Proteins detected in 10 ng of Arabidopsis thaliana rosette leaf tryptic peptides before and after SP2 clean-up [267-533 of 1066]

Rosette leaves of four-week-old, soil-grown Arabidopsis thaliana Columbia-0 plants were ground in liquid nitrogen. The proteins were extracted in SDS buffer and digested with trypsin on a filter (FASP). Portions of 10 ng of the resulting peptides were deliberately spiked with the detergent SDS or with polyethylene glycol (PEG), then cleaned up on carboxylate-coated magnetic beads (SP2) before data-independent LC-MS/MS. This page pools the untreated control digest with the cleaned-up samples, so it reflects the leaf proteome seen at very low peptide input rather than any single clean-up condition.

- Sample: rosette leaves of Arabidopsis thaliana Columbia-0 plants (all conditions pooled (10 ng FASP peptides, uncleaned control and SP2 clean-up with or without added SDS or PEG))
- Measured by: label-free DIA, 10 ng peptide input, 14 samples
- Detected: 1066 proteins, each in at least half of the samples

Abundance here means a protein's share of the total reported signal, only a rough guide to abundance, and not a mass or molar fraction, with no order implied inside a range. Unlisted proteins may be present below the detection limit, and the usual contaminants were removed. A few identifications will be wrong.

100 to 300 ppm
- AAE3 – Oxalate--CoA ligase
- ADG2 – Glucose-1-phosphate adenylyltransferase large subunit 1, chloroplastic
- AED3 – Aspartyl protease AED3
- AHA2/AHA1 – ATPase 2, plasma membrane-type
- ALAAT1 – Alanine aminotransferase 1, mitochondrial
- ALDH11A3 – NADP-dependent glyceraldehyde-3-phosphate dehydrogenase
- AOR – NADPH-dependent alkenal/one oxidoreductase, chloroplastic
- APX3 – L-ascorbate peroxidase 3
- ASP5 – Aspartate aminotransferase, chloroplastic
- At1g09640 – Probable elongation factor 1-gamma 1
- At1g14345 – NAD(P)-linked oxidoreductase superfamily protein
- At1g14810 – aspartate-semialdehyde dehydrogenase
- At1g33590 – Leucine-rich repeat (LRR) family protein
- At1g43560 – Thioredoxin Y2, chloroplastic
- At1g49750 – At1g49750
- At1g57720 – Probable elongation factor 1-gamma 2
- At1g70730 – Probable phosphoglucomutase, cytoplasmic 2
- At1g73230/BTF3 – Nascent polypeptide-associated complex subunit beta
- At1g75040 – Pathogenesis-related protein 5
- At1g78850 – EP1-like glycoprotein 3
- At2g20420 – Succinate--CoA ligase [ADP-forming] subunit beta, mitochondrial
- At2g21870 – Probable ATP synthase 24 kDa subunit, mitochondrial
- At2g27680 – At2g27680/F15K20.22
- At2g27730 – Uncharacterized protein At2g27730, mitochondrial
- At2g34460 – Uncharacterized protein At2g34460, chloroplastic
- At2g35410 – Putative chloroplast RNA binding protein
- At3g02730 – Thioredoxin F1, chloroplastic
- At3g20820 – Leucine-rich repeat (LRR) family protein
- At3g47520 – Malate dehydrogenase, chloroplastic
- At3g61260 – Uncharacterized protein At3g61260
- At4g18440 – Adenylosuccinate lyase
- At5g06290 – 2-Cys peroxiredoxin BAS1-like, chloroplastic
- At5g11420 – BIIDXI-like protein At5g11420
- At5g14910 – AT5g14910/F2G14_30
- At5g19510 – Elongation factor 1-beta 2
- At5g47030 – ATP synthase subunit delta', mitochondrial
- At5g58330 – Malate dehydrogenase [NADP], chloroplastic
- At5g66530 – glucose-6-phosphate 1-epimerase
- ATHA2-1 – F17A17.37 protein
- ATPC – ATP synthase subunit gamma, mitochondrial
- BCA4 – Beta carbonic anhydrase 4
- BCCP1 – Biotin carboxyl carrier protein of acetyl-CoA carboxylase 1, chloroplastic
- BIP1 – Heat shock 70 kDa protein BIP1
- CAD7 – Cinnamyl alcohol dehydrogenase 7
- CAT3 – Catalase-3
- CBBY – CBBY-like protein
- CBSX3 – CBS domain-containing protein CBSX3, mitochondrial
- CCH – Copper transport protein CCH
- CDSP32 – Thioredoxin-like protein CDSP32, chloroplastic
- CHLM – Magnesium protoporphyrin IX methyltransferase, chloroplastic
- CORI3 – Cystine lyase CORI3
- CPEFG – Elongation factor G, chloroplastic
- CPN10 – 10 kDa chaperonin, mitochondrial
- CPN60B2 – Chaperonin 60 subunit beta 2, chloroplastic
- CYOP/OOP – Probable cytosolic oligopeptidase A
- CYP18-3/CYP19-2 – Peptidyl-prolyl cis-trans isomerase CYP18-3
- CYP19-1 – Peptidyl-prolyl cis-trans isomerase CYP19-1
- CYP38 – Peptidyl-prolyl cis-trans isomerase CYP38, chloroplastic
- CYP74A – Allene oxide synthase, chloroplastic
- CYSC1 – Bifunctional L-3-cyanoalanine synthase/cysteine synthase C1, mitochondrial
- DHAR1 – Glutathione S-transferase DHAR1, mitochondrial
- DHAR3 – Glutathione S-transferase DHAR3, chloroplastic
- DIT2-1 – Dicarboxylate transporter 2.1, chloroplastic
- EMB1241 – GrpE protein homolog
- ERD10 – Dehydrin ERD10
- FKBP13 – Peptidyl-prolyl cis-trans isomerase FKBP13, chloroplastic
- GDH3 – Glycine cleavage system H protein 3, mitochondrial
- GDPDL1 – Glycerophosphodiester phosphodiesterase GDPDL1
- GLYK – D-glycerate 3-kinase, chloroplastic
- GLYR1 – Glyoxylate/succinic semialdehyde reductase 1
- GRF1 – 14-3-3-like protein GF14 chi
- GRF2 – 14-3-3-like protein GF14 omega
- GRF9 – 14-3-3-like protein GF14 mu
- GSA1/GSA2 – Glutamate-1-semialdehyde 2,1-aminomutase 1, chloroplastic
- GSA2 – Glutamate-1-semialdehyde 2,1-aminomutase 2, chloroplastic
- GSTF10 – Glutathione S-transferase F10
- GSTF7 – Glutathione S-transferase F7
- GSTF8 – Glutathione S-transferase F8, chloroplastic
- GSTU20 – Glutathione S-transferase U20
- HCF136 – Photosystem II stability/assembly factor HCF136, chloroplastic
- HEMB1 – Delta-aminolevulinic acid dehydratase 1, chloroplastic
- HEME2 – Uroporphyrinogen decarboxylase 2, chloroplastic
- HSP70-1 – Heat shock 70 kDa protein 1
- HSP70-15/HSP70-14 – Heat shock 70 kDa protein 15
- HSP90-5 – Heat shock protein 90-5, chloroplastic
- HSP90-7 – Endoplasmin homolog
- ISPG – 4-hydroxy-3-methylbut-2-en-1-yl diphosphate synthase (ferredoxin), chloroplastic
- KAS1 – 3-oxoacyl-[acyl-carrier-protein] synthase I, chloroplastic
- LAP1/LAP2 – Leucine aminopeptidase 1
- LEA26 – At2g44060
- MDAR1 – Monodehydroascorbate reductase 1, peroxisomal
- MEE59 – AT4g37300/C7A10_60
- MET1 – Protein MET1, chloroplastic
- MOD1 – Enoyl-[acyl-carrier-protein] reductase [NADH], chloroplastic
- MP3 – Probable steroid-binding protein 3
- MPPalpha1 – Probable mitochondrial-processing peptidase subunit alpha-1, mitochondrial
- MPT3 – Mitochondrial phosphate carrier protein 3, mitochondrial
- MRH10.13 – HAD superfamily, subfamily IIIB acid phosphatase
- MSD1 – Superoxide dismutase [Mn] 1, mitochondrial
- MSR4 – Peptide methionine sulfoxide reductase A4, chloroplastic
- MSRB2 – Peptide methionine sulfoxide reductase B2, chloroplastic
- MTHFR1 – Methylenetetrahydrofolate reductase (NADH) 1
- NADP-ME2 – NADP-dependent malic enzyme 2
- OASB – Cysteine synthase, chloroplastic/chromoplastic
- OEP161 – Outer envelope pore protein 16-1, chloroplastic
- OHP2 – Light-harvesting complex-like protein OHP2, chloroplastic
- PAP1 – Probable plastid-lipid-associated protein 1, chloroplastic
- PAP4 – Probable plastid-lipid-associated protein 4, chloroplastic
- PAP6 – Plastid-lipid-associated protein 6, chloroplastic
- PATL1 – Patellin-1
- PDIL1-1 – Protein disulfide isomerase-like 1-1
- PGDH1 – D-3-phosphoglycerate dehydrogenase 1, chloroplastic
- PGK3 – Phosphoglycerate kinase 3, cytosolic
- PGMP – Phosphoglucomutase, chloroplastic
- PGRL1A – PGR5-like protein 1A, chloroplastic
- PHS2 – Alpha-glucan phosphorylase 2, cytosolic
- PLDALPHA1 – Phospholipase D alpha 1
- PME3 – Pectinesterase/pectinesterase inhibitor 3
- PORC – Protochlorophyllide reductase C, chloroplastic
- PSB33 – Rieske (2Fe-2S) domain-containing protein
- PURA – Adenylosuccinate synthetase, chloroplastic
- RABA2A – Ras-related protein RABA2a
- RACK1A – Small ribosomal subunit protein RACK1z
- RER4 – Protein RETICULATA-RELATED 4, chloroplastic
- RGGC – RGG repeats nuclear RNA binding protein C
- RPL1 – Large ribosomal subunit protein uL1c
- RPL11B/RPL11A – Large ribosomal subunit protein uL5y/uL5x/uL5w
- RPL13AB – Large ribosomal subunit protein uL13y
- RPL14A/RPL14B – Large ribosomal subunit protein eL14z
- RPL14B – Large ribosomal subunit protein eL14y
- RPL17B/RPL17A – Large ribosomal subunit protein uL22y
- rpl2-A – Large ribosomal subunit protein uL2cz/uL2cy
- rpl22 – Large ribosomal subunit protein uL22c
- RPL26A – Large ribosomal subunit protein uL24z
- RPL27 – Large ribosomal subunit protein bL27c
- RPL30B/RPL30C – Large ribosomal subunit protein eL30y
- RPL35A – Large ribosomal subunit protein uL29z
- RPL4D/RPL4A – Large ribosomal subunit protein uL4y
- RPL6C/RPL6B – Large ribosomal subunit protein eL6x
- RPL7AA – Large ribosomal subunit protein eL8z
- RPL7AB – Large ribosomal subunit protein eL8y
- RPL8A – Large ribosomal subunit protein uL2z
- RPS10 – Small ribosomal subunit protein uS10c
- RPS13 – Small ribosomal subunit protein uS13c
- RPS13B – Small ribosomal subunit protein uS15y
- rps15 – Small ribosomal subunit protein uS15c
- RPS18A – Small ribosomal subunit protein uS13z/uS13y/uS13x
- rps2 – Small ribosomal subunit protein uS2c
- RPS27A/RPS27B – Small ribosomal subunit protein eS27z
- RPS2C – Small ribosomal subunit protein uS5x
- RPS31 – Small ribosomal subunit protein bTHXc
- rps5 – Small ribosomal subunit protein uS5c
- RPS6A/RPS6B – Small ribosomal subunit protein eS6z
- RPS6B – Small ribosomal subunit protein eS6y
- RPS8A – Small ribosomal subunit protein eS8z
- SDH – Sorbitol dehydrogenase
- SHM4 – Serine hydroxymethyltransferase 4
- SPDSYN1 – Spermidine synthase 1
- STIC2 – Nucleoid-associated protein At2g24020, chloroplastic
- STR9 – Rhodanese-like domain-containing protein 9, chloroplastic
- T12E18_90 – AT3g54400/T12E18_90
- TGG2 – Myrosinase 2
- THI1 – Thiamine thiazole synthase, chloroplastic
- TIC62 – Protein TIC 62, chloroplastic
- TIG – Trigger factor-like protein TIG, Chloroplastic
- TSN1/TSN2 – Ribonuclease TUDOR 1
- UGP1/UGP2 – UTP--glucose-1-phosphate uridylyltransferase 1
- VDAC2 – Mitochondrial outer membrane protein porin 2
- VHA-B2 – V-type proton ATPase subunit B2
- VHA-C – V-type proton ATPase subunit C
- VHA-E1 – V-type proton ATPase subunit E1
- VHA-G1 – V-type proton ATPase subunit G1
- WIN1 – Acetylornithine aminotransferase, chloroplastic/mitochondrial
- ZEP – Zeaxanthin epoxidase, chloroplastic

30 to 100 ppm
- ACBP6 – Acyl-CoA-binding domain-containing protein 6
- ACO1 – Aconitate hydratase 1
- ACO2 – 1-aminocyclopropane-1-carboxylate oxidase 2
- ADK1 – Adenylate kinase 4
- AKR2A – Ankyrin repeat domain-containing protein 2A
- ALB3 – Inner membrane protein ALBINO3, chloroplastic
- AOC2 – Allene oxide cyclase 2, chloroplastic
- APE1 – Acclimation of photosynthesis to environment
- ARF2-B/ARF1/ARF2-A – ADP-ribosylation factor 2-B
- ASP1 – Aspartate aminotransferase, mitochondrial
- At1g16080 – Nuclear protein
- At1g24360 – 3-oxoacyl-[acyl-carrier-protein] reductase, chloroplastic
- At1g62780 – Dimethylallyl, adenosine tRNA methylthiotransferase
- At3g13930 – Dihydrolipoyllysine-residue acetyltransferase component 2 of pyruvate dehydrogenase complex, mitochondrial
- At3g24170 – Glutathione reductase, cytosolic
- At5g28840 – GDP-mannose 3,5-epimerase
- ATP4 – ATP synthase protein MI25
- CAC2 – Biotin carboxylase, chloroplastic
- CAD9 – Probable cinnamyl alcohol dehydrogenase 9
- CDC48A – Cell division control protein 48 homolog A
- CHC1 – Clathrin heavy chain 1
- CLPR2 – ATP-dependent Clp protease proteolytic subunit-related protein 2, chloroplastic
- CLPT2 – ATP-dependent Clp protease ATP-binding subunit CLPT2, chloroplastic
- CNX1 – Calnexin homolog 1
- COR47 – Dehydrin COR47
- COX6B-1 – Cytochrome c oxidase subunit 6b-1
- CP29A – 29 kDa ribonucleoprotein, chloroplastic
- CPN60/At2g33210 – Chaperonin CPN60, mitochondrial
- CRT1 – Calreticulin-1
- CYS6 – Cysteine proteinase inhibitor 6
- DAP – LL-diaminopimelate aminotransferase, chloroplastic
- DBP – Remorin
- DEGP1 – Protease Do-like 1, chloroplastic
- DHAD – Dihydroxy-acid dehydratase, chloroplastic
- DTC – Mitochondrial dicarboxylate/tricarboxylate transporter DTC
- DXR – 1-deoxy-D-xylulose 5-phosphate reductoisomerase, chloroplastic
- EMB2360 – Glutathione reductase, chloroplastic
- ENH1 – Rubredoxin family protein
- FBA3 – Fructose-bisphosphate aldolase 3, chloroplastic
- FBA6 – Fructose-bisphosphate aldolase 6, cytosolic
- FKBP16-4 – Peptidyl-prolyl cis-trans isomerase FKBP16-4, chloroplastic
- FLA13 – Fasciclin-like arabinogalactan protein 13
- FTRC – Ferredoxin-thioredoxin reductase catalytic chain, chloroplastic
- GAD2 – Glutamate decarboxylase 2
- GEP – Probable glutamyl endopeptidase, chloroplastic
- GLX1 – Lactoylglutathione lyase GLX1
- GPX6 – Probable phospholipid hydroperoxide glutathione peroxidase 6, mitochondrial
- GRXC2 – Glutaredoxin-C2
- HHL1 – Protein HHL1, chloroplastic
- HSP90-4 – Heat shock protein 90-4
- IDH5 – Isocitrate dehydrogenase [NAD] catalytic subunit 5, mitochondrial
- IMDH1 – 3-isopropylmalate dehydrogenase 1, chloroplastic
- IMDH2/IMDH1 – 3-isopropylmalate dehydrogenase 2, chloroplastic
- IMPL1 – Phosphatase IMPL1, chloroplastic
- LIL3.1 – Light-harvesting complex-like protein 3 isotype 1, chloroplastic
- LPD2 – Dihydrolipoyl dehydrogenase 2, chloroplastic
- MDAR5 – Monodehydroascorbate reductase, chloroplastic/mitochondrial
- MED24.18 – Thioredoxin family protein
- METK3 – S-adenosylmethionine synthase 3
- MPA1 – Puromycin-sensitive aminopeptidase
- NIR1 – Ferredoxin--nitrite reductase, chloroplastic
- OOP – Organellar oligopeptidase A, chloroplastic/mitochondrial
- P23-1 – Co-chaperone protein p23-1
- P5CSA – Delta-1-pyrroline-5-carboxylate synthase A
- PAD2/PAD1 – Proteasome subunit alpha type-7-B
- PAP13 – Probable plastid-lipid-associated protein 13, chloroplastic
- PAP9 – Probable plastid-lipid-associated protein 9, chloroplastic
- PBA1 – Proteasome subunit beta type-6
- PBD1 – Proteasome subunit beta type-2-A
- PBF1 – Proteasome subunit beta type-1
- PDH2 – Pyruvate dehydrogenase E1 component subunit beta-1, mitochondrial
- PDIL2-1 – Protein disulfide-isomerase like 2-1
- PIFI – Protein POST-ILLUMINATION CHLOROPHYLL FLUORESCENCE INCREASE, chloroplastic
- PKP1 – Plastidial pyruvate kinase 1, chloroplastic
- PNSB1 – Photosynthetic NDH subunit of subcomplex B 1, chloroplastic
- PNSB2 – Photosynthetic NDH subunit of subcomplex B 2, chloroplastic
- PPC2 – Phosphoenolpyruvate carboxylase 2
- PREP1 – Presequence protease 1, chloroplastic/mitochondrial
- PRXIIF – Peroxiredoxin-2F, mitochondrial
- RD21A – Cysteine proteinase RD21A
- RGGB – RGG repeats nuclear RNA binding protein B
- RH3 – DEAD-box ATP-dependent RNA helicase 3, chloroplastic
- RIDA – Reactive Intermediate Deaminase A, chloroplastic
- RPL10 – Large ribosomal subunit protein uL10c
- RPS10C/RPS10A – Small ribosomal subunit protein eS10x
- RPS3AA – Small ribosomal subunit protein eS1z
- SOQ1 – Protein SUPPRESSOR OF QUENCHING 1, chloroplastic
- T23J7.130 – Aldose 1-epimerase
- TIC110 – Protein TIC110, chloroplastic
- TS1 – Threonine synthase 1, chloroplastic
- VDAC1 – Mitochondrial outer membrane protein porin 1
- VDAC3 – Mitochondrial outer membrane protein porin 3
- ycf3 – Photosystem I assembly protein Ycf3